Bacillus subtilis ytbQ, Uncharacterized protein YtbQ [P53560]

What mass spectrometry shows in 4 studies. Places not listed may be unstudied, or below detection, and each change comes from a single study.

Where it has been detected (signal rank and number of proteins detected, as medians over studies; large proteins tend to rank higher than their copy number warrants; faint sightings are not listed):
- spores and germinating cells; no. 560 of 1500 (1 study)
- spores; no. 760 of 1800 (1 study)
- pellicle biofilm; no. 980 of 2500 (1 study)
- cultured cells; no. 960 of 1600 (1 study)